== Gapvd1 (GTPase-activating protein and VPS9 domain-containing protein 1), Mus musculus (entries 1 to 182 of 364) ==

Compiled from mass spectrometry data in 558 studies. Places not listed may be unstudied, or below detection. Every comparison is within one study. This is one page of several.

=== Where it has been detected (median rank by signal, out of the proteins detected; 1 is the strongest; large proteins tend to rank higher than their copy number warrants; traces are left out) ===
- γδT17 cells  rank 110 of 6100 (1 study)
- reticulocytes  rank 84 of 2000 (1 study)
- peritoneal mast cells  rank 160 of 4700 (1 study)
- ML-1 cells  rank 430 of 7000 (1 study)
- primary neurons  rank 580 of 9200 (1 study)
- B16-F10 cells  rank 540 of 7400 (1 study)
- activated CD4+ T cells  rank 460 of 4600 (2 studies, 320 to 590)
- B16 cells  rank 570 of 5600 (1 study)
- Hepa 1-6 cells  rank 700 of 7800 (1 study)
- MH22a cells  rank 700 of 6300 (1 study)
- lymph node T cells  rank 760 of 7000 (1 study)
- liver sinusoidal endothelial cells  rank 760 of 6500 (1 study)
- NSC-34 cells  rank 750 of 6300 (1 study)
- LLC cells  rank 750 of 5500 (1 study)
- C2C12 cells  rank 990 of 7200 (1 study)
- preosteoclasts  rank 960 of 5600 (1 study)
- cortical neurons (Mus musculus with West Nile virus)  rank 970 of 4800 (1 study)
- somites  rank 1200 of 7500 (1 study)
- Th2 cells  rank 1200 of 7200 (2 studies, 1000 to 1400)
- thalamus  rank 1400 of 8800 (1 study)
- anterior presomitic mesoderm  rank 1300 of 7500 (1 study)
- embryo head  rank 1300 of 7400 (1 study)
- MIN6 cells  rank 1100 of 5600 (2 studies, 920 to 1400)
- glomeruli  rank 1500 of 9700 (1 study)
- posterior presomitic mesoderm  rank 1300 of 7400 (1 study)
- round spermatids  rank 1200 of 6100 (2 studies, 940 to 1500)
- N9 microglia  rank 1300 of 6300 (1 study)
- bone marrow neutrophils  rank 1000 of 4000 (3 studies, 710 to 1800)
- cortical neurons  rank 1200 of 5500 (7 studies, 750 to 2500)
- activated B cells  rank 1400 of 7800 (2 studies, 1300 to 1500)
- induced regulatory T cells  rank 990 of 3800 (1 study)
- blood myeloid cells  rank 1300 of 6000 (1 study)
- hepatocytes  rank 1400 of 7600 (3 studies, 1400 to 3900)
- Th17 cells  rank 1100 of 4600 (2 studies, 660 to 1600)
- cytotoxic T cells  rank 1300 of 6600 (5 studies, 1200 to 1400)
- activated splenocytes  rank 1200 of 5000 (1 study)
- nucleus pulposus  rank 1100 of 4300 (1 study)
- neocortex  rank 1200 of 5100 (1 study)
- midbrain  rank 1200 of 5100 (1 study)
- forebrain  rank 1500 of 7600 (1 study)
- spinal cord stem cell cultures  rank 1200 of 4900 (1 study)
- spermatocytes  rank 1500 of 7000 (1 study)
- cortical astrocytes  rank 1400 of 6500 (1 study)
- LM3 cells  rank 1400 of 5800 (1 study)
- alveolar macrophages  rank 1100 of 4000 (1 study)
- bone marrow-derived macrophages  rank 1300 of 5100 (11 studies, middle half 1100 to 1600)
- blood progenitor cells  rank 1700 of 8300 (1 study)
- cancer-associated fibroblasts  rank 1400 of 5500 (1 study)
- hippocampal neurons  rank 1600 of 7300 (2 studies, 1400 to 1700)
- Pfa1 cells  rank 1200 of 4100 (1 study)
- liver endothelial cells  rank 1200 of 4100 (1 study)
- Ba/F3 cells  rank 1400 of 5300 (2 studies, 1200 to 1500)
- B cells  rank 1500 of 6000 (3 studies, 750 to 2200)
- immortalized macrophages  rank 1100 of 3400 (2 studies)
- spinal cord neural stem cells  rank 1400 of 5400 (1 study)
- heart left ventricle  rank 1400 of 5000 (3 studies, 1300 to 2600)
- Neuro-2a cells  rank 1700 of 6900 (3 studies, 1000 to 2200)
- activated T cells  rank 960 of 2300 (1 study)
- embryonic cerebral cortex  rank 1600 of 6200 (2 studies, 1400 to 1700)
- lung fibroblasts  rank 1700 of 7100 (1 study)
- nucleus accumbens  rank 1500 of 5400 (1 study)
- synovial fluid cells  rank 1100 of 3100 (1 study)
- bone marrow  rank 1400 of 4400 (4 studies, 1200 to 2200)
- brain endothelial cells  rank 1600 of 5500 (3 studies, 1400 to 2900)
- hepatoma cells  rank 2000 of 8600 (1 study)
- mini-oocytes  rank 1700 of 6000 (1 study)
- lineage-negative bone marrow cells  rank 1300 of 4000 (1 study)
- CD8+ T cells  rank 1700 of 6500 (15 studies, middle half 1500 to 2100)
- spleen  rank 1700 of 6600 (11 studies, middle half 1500 to 1900)
- lung  rank 1700 of 6300 (14 studies, middle half 1200 to 2200)
- naive CD4+ T cells  rank 1400 of 3800 (3 studies, 1100 to 1400)
- bone marrow inflammatory monocytes  rank 1800 of 6700 (1 study)
- NCU10K cells  rank 1300 of 3600 (1 study)
- fibroblasts  rank 1800 of 6400 (2 studies, 1600 to 1900)
- Hoxb8-derived neutrophils  rank 1400 of 3900 (1 study)
- embryonic fibroblasts  rank 1600 of 5500 (23 studies, middle half 1200 to 2000)
- BV-2 cells  rank 1700 of 6100 (4 studies, 1600 to 1900)
- lung adenocarcinoma cells  rank 1600 of 5500 (1 study)
- MPC3 cells  rank 1100 of 2500 (1 study)
- bone marrow monocytes  rank 1400 of 4100 (1 study)
- spleen B cells  rank 1700 of 5900 (2 studies, 1500 to 1900)
- olfactory bulb  rank 1500 of 4800 (2 studies, 1400 to 1700)
- spinal cord macrophages  rank 2000 of 8400 (1 study)
- peritoneal exudate cells  rank 1600 of 4700 (1 study)
- paw skin  rank 1900 of 6900 (2 studies, 1200 to 2600)
- BMA3.1A7 cells  rank 1700 of 5500 (1 study)
- primary myoblasts  rank 1800 of 6000 (1 study)
- mIMCD-3 cells  rank 1600 of 5100 (2 studies, 1400 to 1900)
- kidney glomerulus  rank 2200 of 8800 (1 study)
- immortalized bone marrow-derived macrophages  rank 1600 of 5100 (3 studies, 1500 to 1900)
- E0771 cells  rank 1800 of 6000 (1 study)
- MutuDC cells  rank 1900 of 6400 (1 study)
- bone marrow pro/pre-B cells  rank 1500 of 4200 (1 study)
- IMG microglial cells  rank 2000 of 7700 (2 studies, 1800 to 2300)
- head  rank 1800 of 5800 (1 study)
- bEnd.3 cells  rank 1700 of 5300 (2 studies)
- brain  rank 1800 of 5800 (35 studies, middle half 1400 to 2200)
- frontal cortex  rank 1700 of 5400 (2 studies, 1300 to 2200)
- cecal submucosal edema  rank 1100 of 2100 (1 study)
- hypothalamus  rank 1800 of 6200 (6 studies, 1100 to 2200)
- cerebellum  rank 1900 of 6600 (5 studies, 1400 to 2000)
- gastruloids  rank 1700 of 5000 (1 study)
- NIH-3T3 cells  rank 1700 of 5300 (6 studies, 1300 to 2500)
- thymus  rank 2100 of 7800 (3 studies, 1700 to 2400)
- prefrontal cortex  rank 1800 of 5600 (4 studies, 530 to 2000)
- CD4+ T cells  rank 2000 of 7100 (7 studies, 1100 to 3400)
- muscle satellite cells  rank 1300 of 2700 (1 study)
- diaphragm  rank 1900 of 6100 (1 study)
- striatum  rank 1900 of 5700 (7 studies, 980 to 3700)
- KPK cells  rank 1500 of 3700 (1 study)
- lung neutrophils  rank 1600 of 4000 (2 studies, 1200 to 1900)
- neural progenitor cells  rank 1700 of 4600 (2 studies, 1500 to 1900)
- testis  rank 2000 of 6600 (6 studies, 320 to 4600)
- cultured microglia  rank 2100 of 7000 (1 study)
- AML cells  rank 1900 of 5600 (1 study)
- Hoxb8 progenitor cells  rank 1700 of 4800 (1 study)
- peritoneal macrophages  rank 2100 of 6800 (1 study)
- J774A.1 cells  rank 1900 of 5900 (1 study)
- lung tumor  rank 1800 of 5000 (2 studies, 1500 to 2100)
- macrophages  rank 1900 of 5500 (2 studies, 1400 to 2400)
- natural killer cells  rank 1700 of 4600 (2 studies, 1400 to 2000)
- corpus callosum  rank 1800 of 5100 (2 studies, 1700 to 1900)
- pre-B cells  rank 1400 of 3100 (1 study)
- podocytes  rank 1900 of 5500 (2 studies, 1700 to 2100)
- colon epithelial cells  rank 2000 of 5800 (4 studies, 1200 to 3000)
- leukemia stem cells  rank 2000 of 6100 (2 studies, 1700 to 2400)
- MEF cells  rank 1900 of 5100 (1 study)
- T cells  rank 2000 of 6100 (3 studies, 1800 to 2500)
- brainstem  rank 1800 of 5000 (2 studies, 1600 to 2100)
- embryo  rank 1900 of 5400 (2 studies, 1700 to 2200)
- blastocyst  rank 1800 of 4400 (3 studies, 1400 to 2300)
- RAW264.7 cells  rank 2000 of 5300 (3 studies, 1800 to 2000)
- gonadal white adipocytes  rank 2400 of 7600 (1 study)
- hippocampus  rank 1800 of 4500 (29 studies, middle half 1400 to 2200)
- C2C12 myoblasts  rank 1100 of 1700 (1 study)
- small cell lung cancer cells  rank 2100 of 5700 (1 study)
- late 2-cell embryo  rank 2000 of 5200 (2 studies, 1900 to 2100)
- pancreas  rank 2300 of 7000 (3 studies, 1100 to 3300)
- CGR8 cells  rank 2200 of 6000 (1 study)
- pericytes  rank 2000 of 5000 (1 study)
- dentate gyrus  rank 1700 of 3800 (2 studies, 1500 to 2000)
- quadriceps muscle  rank 1800 of 4200 (2 studies, 1600 to 2100)
- cardiac outflow tract  rank 2200 of 6200 (1 study)
- cerebral cortex  rank 2000 of 5000 (13 studies, middle half 1100 to 2500)
- preCFU-E bone marrow progenitors  rank 1900 of 4400 (1 study)
- 3T3-L1 adipocytes  rank 1600 of 3000 (1 study)
- CLU177 cells  rank 1900 of 4100 (1 study)
- Pfa1 embryonic fibroblasts  rank 1300 of 1900 (1 study)
- naive CD8+ T cells  rank 2000 of 4700 (2 studies, 1800 to 2200)
- late 1-cell embryo  rank 2100 of 5200 (2 studies, 2100 to 2200)
- preMegE bone marrow progenitors  rank 1900 of 4200 (1 study)
- ileum  rank 2300 of 6100 (1 study)
- bone marrow-derived dendritic cells  rank 1500 of 2600 (1 study)
- microglia  rank 2300 of 6100 (8 studies, middle half 2100 to 2600)
- neural retina  rank 2400 of 6200 (2 studies, 2300 to 2400)
- neuroblastoma tumor  rank 2700 of 8200 (2 studies, 1900 to 3600)
- CT26 cells  rank 1400 of 2100 (1 study)
- forebrain excitatory neurons  rank 2100 of 4700 (1 study)
- embryonic stem cells  rank 2100 of 5000 (23 studies, middle half 1700 to 2500)
- neural stem cells  rank 1900 of 4000 (3 studies, 1500 to 2100)
- spermatogonia  rank 2600 of 7300 (1 study)
- right atrium  rank 2300 of 5500 (2 studies, 2200 to 2300)
- skin fibroblasts  rank 2200 of 5400 (1 study)
- lung tumor-derived cells  rank 1400 of 2000 (1 study)
- Hoxb8-derived macrophages  rank 2200 of 5100 (2 studies)
- cultured hippocampal neurons  rank 2100 of 4400 (1 study)
- cortico-hippocampal neurons  rank 1900 of 3800 (1 study)
- pancreatic cancer organoids  rank 2200 of 5100 (1 study)
- distal colon  rank 2400 of 6000 (1 study)
- tenocytes  rank 2500 of 6200 (1 study)
- iKras PDAC cells  rank 2200 of 5100 (1 study)
- proximal colon  rank 2400 of 5900 (1 study)
- retinal progenitor cells  rank 2200 of 4700 (1 study)
- liver  rank 2300 of 5400 (59 studies, middle half 1800 to 2700)
- sciatic nerve  rank 2500 of 6400 (5 studies, 1300 to 3000)
- gastric epithelial cells  rank 2100 of 4400 (1 study)
- muscle stem cells  rank 2400 of 5900 (2 studies, 2200 to 2700)
- colon (Mus musculus with Citrobacter rodentium)  rank 2200 of 4700 (1 study)
- mammary tumor cells  rank 1700 of 2700 (1 study)
- epididymal white adipose tissue  rank 2500 of 6200 (3 studies, 2400 to 2900)
- colon  rank 2800 of 7500 (5 studies, 1600 to 3100)
- muscle  rank 1900 of 3500 (1 study)